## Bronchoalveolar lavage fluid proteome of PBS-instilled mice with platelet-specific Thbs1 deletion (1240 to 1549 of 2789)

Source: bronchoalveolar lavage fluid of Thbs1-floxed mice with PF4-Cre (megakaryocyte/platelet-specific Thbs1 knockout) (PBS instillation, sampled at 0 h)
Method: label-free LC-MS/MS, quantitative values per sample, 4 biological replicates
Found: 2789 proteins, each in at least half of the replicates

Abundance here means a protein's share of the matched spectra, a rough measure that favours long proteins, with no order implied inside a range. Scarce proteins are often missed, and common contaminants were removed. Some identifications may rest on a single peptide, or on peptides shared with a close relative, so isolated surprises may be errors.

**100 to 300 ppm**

| Gene name | Description |
| --- | --- |
| Acot11 | Acyl-coenzyme A thioesterase 11 |
| Ambp | Protein AMBP |
| Ap1m1 | AP-1 complex subunit mu-1 |
| Ap2m1 | AP-2 complex subunit mu |
| Ap3b1 | AP-3 complex subunit beta-1 |
| Arpc1a | Actin-related protein 2/3 complex subunit 1A |
| Atp6v1c1 | V-type proton ATPase subunit C 1 |
| B4galnt1 | Beta-1,4 N-acetylgalactosaminyltransferase 1 |
| Baiap2l1 | BAR/IMD domain-containing adapter protein 2-like 1 |
| C1ra | Complement C1r-A subcomponent |
| Camk2g | Calcium/calmodulin-dependent protein kinase type II subunit gamma |
| Carhsp1 | Calcium-regulated heat stable protein 1 |
| Cd9 | CD9 antigen |
| Clic3 | Chloride intracellular channel protein 3 |
| Copg2 | Coatomer subunit gamma-2 |
| Cpb2 | Carboxypeptidase B2 |
| Crlf3 | Cytokine receptor-like factor 3 |
| Cryzl1 | Quinone oxidoreductase-like protein 1 |
| Ddx1 | ATP-dependent RNA helicase DDX1 |
| Dlst | Dihydrolipoyllysine-residue succinyltransferase component of 2-oxoglutarate dehydrogenase complex, mitochondrial |
| Dnajc3 | DnaJ homolog subfamily C member 3 |
| Dpep2 | Dipeptidase 2 |
| Eftud2 | 116 kDa U5 small nuclear ribonucleoprotein component |
| Eif4g2 | Eukaryotic translation initiation factor 4 gamma 2 |
| Elavl1 | ELAV-like protein 1 |
| Endod1 | Endonuclease domain-containing 1 protein |
| Erp29 | Endoplasmic reticulum resident protein 29 |
| Farsa | Phenylalanine--tRNA ligase alpha subunit |
| G3bp1 | Ras GTPase-activating protein-binding protein 1 |
| Galns | N-acetylgalactosamine-6-sulfatase |
| Gbe1 | 1,4-alpha-glucan-branching enzyme |
| Gfus | GDP-L-fucose synthase |
| Gmps | GMP synthase [glutamine-hydrolyzing] |
| Gsdmd | Gasdermin-D |
| Gsk3b | Glycogen synthase kinase-3 beta |
| H6pd | GDH/6PGL endoplasmic bifunctional protein |
| Iars2 | Isoleucine--tRNA ligase, mitochondrial |
| Igf2r | Cation-independent mannose-6-phosphate receptor |
| Ighv1-62-3 | Ig heavy chain V region 1-62-3 |
| Itih3 | Inter-alpha-trypsin inhibitor heavy chain H3 |
| Jchain | Immunoglobulin J chain |
| Kdsr | 3-ketodihydrosphingosine reductase |
| Klc4 | Kinesin light chain 4 |
| Lbp | Lipopolysaccharide-binding protein |
| Lyn | Tyrosine-protein kinase Lyn |
| Mapkapk2 | MAP kinase-activated protein kinase 2 |
| Mapre1 | Microtubule-associated protein RP/EB family member 1 |
| Mccc2 | Methylcrotonoyl-CoA carboxylase beta chain, mitochondrial |
| Memo1 | Protein MEMO1 |
| Naa15 | N-alpha-acetyltransferase 15, NatA auxiliary subunit |
| Nae1 | NEDD8-activating enzyme E1 regulatory subunit |
| Nedd4l | E3 ubiquitin-protein ligase NEDD4-like |
| Nif3l1 | NIF3-like protein 1 |
| Nqo1 | NAD(P)H dehydrogenase [quinone] 1 |
| Nt5c | 5'(3')-deoxyribonucleotidase, cytosolic type |
| Nudt12 | NAD-capped RNA hydrolase NUDT12 |
| Otud7b | OTU domain-containing protein 7B |
| P01750 | Ig heavy chain V region 102 |
| Pafah1b3 | Platelet-activating factor acetylhydrolase IB subunit alpha1 |
| Ppp2r2a | Serine/threonine-protein phosphatase 2A 55 kDa regulatory subunit B alpha isoform |
| Ppp6c | Serine/threonine-protein phosphatase 6 catalytic subunit |
| Prkacb | cAMP-dependent protein kinase catalytic subunit beta |
| Ptpn23 | Tyrosine-protein phosphatase non-receptor type 23 |
| Purb | Transcriptional regulator protein Pur-beta |
| Rpl10a | Large ribosomal subunit protein uL1 |
| Rps12 | Small ribosomal subunit protein eS12 |
| Rsph4a | Radial spoke head protein 4 homolog A |
| Rtkn2 | Rhotekin-2 |
| S100a6 | Protein S100-A6 |
| Sar1b | Small COPII coat GTPase SAR1B |
| Sarg | Specifically androgen-regulated gene protein |
| Sarnp | SAP domain-containing ribonucleoprotein |
| Scp2 | Sterol carrier protein 2 |
| Scrn3 | Secernin-3 |
| Sdhb | Succinate dehydrogenase [ubiquinone] iron-sulfur subunit, mitochondrial |
| Selenop | Selenoprotein P |
| Slc39a4 | Zinc transporter ZIP4 |
| Snf8 | Vacuolar-sorting protein SNF8 |
| Sod2 | Superoxide dismutase [Mn], mitochondrial |
| Spint1 | Kunitz-type protease inhibitor 1 |
| Spp1 | Osteopontin |
| Srrm2 | Serine/arginine repetitive matrix protein 2 |
| Srsf1 | Serine/arginine-rich splicing factor 1 |
| Stat6 | Signal transducer and transcription activator 6 |
| Tbca | Tubulin-specific chaperone A |
| Tcof1 | Treacle protein |
| Tsg101 | Tumor susceptibility gene 101 protein |
| Uba2 | SUMO-activating enzyme subunit 2 |
| Ube2z | Ubiquitin-conjugating enzyme E2 Z |
| Ubxn1 | UBX domain-containing protein 1 |
| Wnk1 | Serine/threonine-protein kinase WNK1 |

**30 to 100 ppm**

| Symbol | Protein name |
| --- | --- |
| Aacs | Acetoacetyl-CoA synthetase |
| Aamdc | Mth938 domain-containing protein |
| Abraxas2 | BRISC complex subunit Abraxas 2 |
| Acaa1a | 3-ketoacyl-CoA thiolase A, peroxisomal |
| Acadm | Medium-chain specific acyl-CoA dehydrogenase, mitochondrial |
| Ace2 | Angiotensin-converting enzyme 2 |
| Acin1 | Apoptotic chromatin condensation inducer in the nucleus |
| Acp1 | Low molecular weight phosphotyrosine protein phosphatase |
| Actl6a | Actin-like protein 6A |
| Actr1b | Beta-centractin |
| Adss1 | Adenylosuccinate synthetase isozyme 1 |
| Aimp1 | Aminoacyl tRNA synthase complex-interacting multifunctional protein 1 |
| Aimp2 | Aminoacyl tRNA synthase complex-interacting multifunctional protein 2 |
| Akap13 | A-kinase anchor protein 13 |
| Ankrd44 | Serine/threonine-protein phosphatase 6 regulatory ankyrin repeat subunit B |
| Ap1m2 | AP-1 complex subunit mu-2 |
| Ap1s1 | AP-1 complex subunit sigma-1A |
| Ap3m1 | AP-3 complex subunit mu-1 |
| Aqp5 | Aquaporin-5 |
| Araf | Serine/threonine-protein kinase A-Raf |
| Arf6 | ADP-ribosylation factor 6 |
| Arfgap3 | ADP-ribosylation factor GTPase-activating protein 3 |
| Arl8b | ADP-ribosylation factor-like protein 8B |
| Arrdc1 | Arrestin domain-containing protein 1 |
| As3mt | Arsenite methyltransferase |
| Asph | Aspartyl/asparaginyl beta-hydroxylase |
| Atox1 | Copper transport protein ATOX1 |
| B2m | Beta-2-microglobulin |
| Bag1 | BAG family molecular chaperone regulator 1 |
| Bag3 | BAG family molecular chaperone regulator 3 |
| Bag6 | Large proline-rich protein BAG6 |
| Baiap2 | BAR/IMD domain-containing adapter protein 2 |
| Bcat2 | Branched-chain-amino-acid aminotransferase, mitochondrial |
| Bin2 | Bridging integrator 2 |
| Bola1 | BolA-like protein 1 |
| Brox | BRO1 domain-containing protein BROX |
| C1qb | Complement C1q subcomponent subunit B |
| C4bpa | C4b-binding protein |
| Caprin1 | Caprin-1 |
| Casp7 | Caspase-7 |
| Cc2d1b | Coiled-coil and C2 domain-containing protein 1B |
| Ccl6 | C-C motif chemokine 6 |
| Cd200 | OX-2 membrane glycoprotein |
| Cdk4 | Cyclin-dependent kinase 4 |
| Chad | Chondroadherin |
| Ckap4 | Cytoskeleton-associated protein 4 |
| Ckap5 | Cytoskeleton-associated protein 5 |
| Clec3b | Tetranectin |
| Cpn2 | Carboxypeptidase N subunit 2 |
| Cpq | Carboxypeptidase Q |
| Cpt1a | Carnitine O-palmitoyltransferase 1, liver isoform |
| Csk | Tyrosine-protein kinase CSK |
| Ctnnd1 | Catenin delta-1 |
| Cul2 | Cullin-2 |
| Cul4a | Cullin-4A |
| Cul4b | Cullin-4B |
| Cyp2b19 | Cytochrome P450 2B19 |
| Cyp2s1 | Cytochrome P450 2S1 |
| Cyp39a1 | 24-hydroxycholesterol 7-alpha-hydroxylase |
| Ddah2 | Putative hydrolase DDAH2 |
| Diaph2 | Protein diaphanous homolog 2 |
| Dnaja1 | DnaJ homolog subfamily A member 1 |
| Dnaja4 | DnaJ homolog subfamily A member 4 |
| Dnajb11 | DnaJ homolog subfamily B member 11 |
| Dnajb4 | DnaJ homolog subfamily B member 4 |
| Eefsec | Selenocysteine-specific elongation factor |
| Eif1 | Eukaryotic translation initiation factor 1 |
| Eif1ax | Eukaryotic translation initiation factor 1A, X-chromosomal |
| Eif2s3x | Eukaryotic translation initiation factor 2 subunit 3, X-linked |
| Eif3f | Eukaryotic translation initiation factor 3 subunit F |
| Eif3m | Eukaryotic translation initiation factor 3 subunit M |
| Elapor1 | Endosome/lysosome-associated apoptosis and autophagy regulator 1 |
| Enah | Protein enabled homolog |
| F10 | Coagulation factor X |
| F13a1 | Coagulation factor XIII A chain |
| F9 | Coagulation factor IX |
| FAM120A | Constitutive coactivator of PPAR-gamma-like protein 1 |
| Fdx1 | Adrenodoxin, mitochondrial |
| Fn3krp | Ketosamine-3-kinase |
| Fubp1 | Far upstream element-binding protein 1 |
| Fus | RNA-binding protein FUS |
| Galm | Galactose mutarotase |
| Gapvd1 | GTPase-activating protein and VPS9 domain-containing protein 1 |
| Get3 | ATPase GET3 |
| Gmppa | Mannose-1-phosphate guanylyltransferase regulatory subunit alpha |
| Gphn | Gephyrin |
| Gpld1 | Phosphatidylinositol-glycan-specific phospholipase D |
| Gpx2 | Glutathione peroxidase 2 |
| Gsk3a | Glycogen synthase kinase-3 alpha |
| Gtpbp1 | GTP-binding protein 1 |
| Gyg1 | Glycogenin-1 |
| H2-K1 | H-2 class I histocompatibility antigen, K-B alpha chain |
| H2az2 | Histone H2A.V |
| H3c2 | Histone H3.2 |
| Hectd1 | E3 ubiquitin-protein ligase HECTD1 |
| Hgs | Hepatocyte growth factor-regulated tyrosine kinase substrate |
| Hmbs | Porphobilinogen deaminase |
| Hmgn2 | Non-histone chromosomal protein HMG-17 |
| Hnrnpa1 | Heterogeneous nuclear ribonucleoprotein A1 |
| Ift81 | Intraflagellar transport protein 81 homolog |
| Igbp1 | Immunoglobulin-binding protein 1 |
| Igkv9-120 | Immunoglobulin kappa chain variable 9-120 |
| Il18r1 | Interleukin-18 receptor 1 |
| Itgal | Integrin alpha-L |
| Kdelr2 | ER lumen protein-retaining receptor 2 |
| Klc1 | Kinesin light chain 1 |
| Klk1 | Kallikrein-1 |
| Kyat3 | Kynurenine--oxoglutarate transaminase 3 |
| Lamp1 | Lysosome-associated membrane glycoprotein 1 |
| Lancl1 | Glutathione S-transferase LANCL1 |
| Lgi3 | Leucine-rich repeat LGI family member 3 |
| Lima1 | LIM domain and actin-binding protein 1 |
| Lmnb1 | Lamin-B1 |
| Lrrc47 | Leucine-rich repeat-containing protein 47 |
| Lypla2 | Acyl-protein thioesterase 2 |
| Macrod1 | ADP-ribose glycohydrolase MACROD1 |
| Macroh2a1 | Core histone macro-H2A.1 |
| Man1a1 | Mannosyl-oligosaccharide 1,2-alpha-mannosidase IA |
| Maoa | Amine oxidase [flavin-containing] A |
| Mapk9 | Mitogen-activated protein kinase 9 |
| Mat1a | S-adenosylmethionine synthase isoform type-1 |
| Mat2a | S-adenosylmethionine synthase isoform type-2 |
| Mat2b | Methionine adenosyltransferase 2 subunit beta |
| Mbnl1 | Muscleblind-like protein 1 |
| Mettl26 | Methyltransferase-like 26 |
| Mical1 | [F-actin]-monooxygenase MICAL1 |
| Mlf1 | Myeloid leukemia factor 1 |
| Mogs | Mannosyl-oligosaccharide glucosidase |
| Mtm1 | Myotubularin |
| Mup4 | Major urinary protein 4 |
| Napg | Gamma-soluble NSF attachment protein |
| Nectin2 | Nectin-2 |
| Nek7 | Serine/threonine-protein kinase Nek7 |
| Nfkb1 | Nuclear factor NF-kappa-B p105 subunit |
| Ngp | Neutrophilic granule protein |
| Nipsnap2 | Protein NipSnap homolog 2 |
| Nipsnap3b | Protein NipSnap homolog 3B |
| Nmt1 | Glycylpeptide N-tetradecanoyltransferase 1 |
| Nt5c3b | 7-methylguanosine phosphate-specific 5'-nucleotidase |
| Nudcd1 | NudC domain-containing protein 1 |
| Nudt5 | ADP-sugar pyrophosphatase |
| Ogn | Mimecan |
| Osbpl3 | Oxysterol-binding protein-related protein 3 |
| P01630 | Ig kappa chain V-II region 7S34.1 |
| P01728 | Immunoglobulin lambda variable 2 |
| Pafah1b2 | Platelet-activating factor acetylhydrolase IB subunit alpha2 |
| Pam | Peptidyl-glycine alpha-amidating monooxygenase |
| Pcyox1l | Prenylcysteine oxidase 1-like |
| Pdhb | Pyruvate dehydrogenase E1 component subunit beta, mitochondrial |
| Pdlim2 | PDZ and LIM domain protein 2 |
| Pfas | Phosphoribosylformylglycinamidine synthase |
| Pggt1b | Geranylgeranyl transferase type-1 subunit beta |
| Pgls | 6-phosphogluconolactonase |
| Pgm5 | Phosphoglucomutase-like protein 5 |
| Pin1 | Peptidyl-prolyl cis-trans isomerase NIMA-interacting 1 |
| Pkn1 | Serine/threonine-protein kinase N1 |
| Pkn2 | Serine/threonine-protein kinase N2 |
| Plcb3 | 1-phosphatidylinositol 4,5-bisphosphate phosphodiesterase beta-3 |
| Plpbp | Pyridoxal phosphate homeostasis protein |
| Pmvk | Phosphomevalonate kinase |
| Pnpo | Pyridoxine-5'-phosphate oxidase |
| Postn | Periostin |
| Prcp | Lysosomal Pro-X carboxypeptidase |
| Prkag1 | 5'-AMP-activated protein kinase subunit gamma-1 |
| Prkca | Protein kinase C alpha type |
| Prmt1 | Protein arginine N-methyltransferase 1 |
| Prune1 | Exopolyphosphatase PRUNE1 |
| Ptprc | Receptor-type tyrosine-protein phosphatase C |
| Ptprg | Receptor-type tyrosine-protein phosphatase gamma |
| Pxn | Paxillin |
| Rab21 | Ras-related protein Rab-21 |
| Rabggta | Geranylgeranyl transferase type-2 subunit alpha |
| Rap1gds1 | Rap1 GTPase-GDP dissociation stimulator 1 |
| Rcc2 | Protein RCC2 |
| Rheb | GTP-binding protein Rheb |
| Rpl11 | Large ribosomal subunit protein uL5 |
| Rpl19 | Large ribosomal subunit protein eL19 |
| Rpl22 | Large ribosomal subunit protein eL22 |
| Rpl27a | Large ribosomal subunit protein uL15 |
| Rpl31 | Large ribosomal subunit protein eL31 |
| Rpl36a | Large ribosomal subunit protein eL42 |
| Rpl37a | Large ribosomal subunit protein eL43 |
| Rps20 | Small ribosomal subunit protein uS10 |
| Rsl1d1 | Ribosomal L1 domain-containing protein 1 |
| Rtn3 | Reticulon-3 |
| Sae1 | SUMO-activating enzyme subunit 1 |
| Scfd1 | Sec1 family domain-containing protein 1 |
| Sec11a | Signal peptidase complex catalytic subunit SEC11A |
| Sfpq | Splicing factor, proline- and glutamine-rich |
| Sirt2 | NAD-dependent protein deacetylase sirtuin-2 |
| Slc25a10 | Mitochondrial dicarboxylate carrier |
| Slc3a2 | Amino acid transporter heavy chain SLC3A2 |
| Slc6a14 | Sodium- and chloride-dependent neutral and basic amino acid transporter B(0+) |
| Snu13 | NHP2-like protein 1 |
| Snx12 | Sorting nexin-12 |
| Sparc | SPARC |
| Srp54 | Signal recognition particle subunit SRP54 |
| Stk3 | Serine/threonine-protein kinase 3 |
| Stk38 | Serine/threonine-protein kinase 38 |
| Stom | Stomatin |
| Tfrc | Transferrin receptor protein 1 |
| Tjp1 | Tight junction protein 1 |
| Tkfc | Triokinase/FMN cyclase |
| Tmco1 | Calcium load-activated calcium channel |
| Tom1 | Target of Myb1 membrane trafficking protein |
| Tpm4 | Tropomyosin alpha-4 chain |
| Tppp | Tubulin polymerization-promoting protein |
| Trim25 | E3 ubiquitin/ISG15 ligase TRIM25 |
| Tsn | Translin |
| Twf2 | Twinfilin-2 |
| Ubqln2 | Ubiquilin-2 |
| Ufsp2 | Ufm1-specific protease 2 |
| Ugdh | UDP-glucose 6-dehydrogenase |
| Vbp1 | Prefoldin subunit 3 |
| Vnn1 | Pantetheinase |
| Vps4b | Vacuolar protein sorting-associated protein 4B |
| Wasf2 | Actin-binding protein WASF2 |
| Xpnpep1 | Xaa-Pro aminopeptidase 1 |
| Xpo7 | Exportin-7 |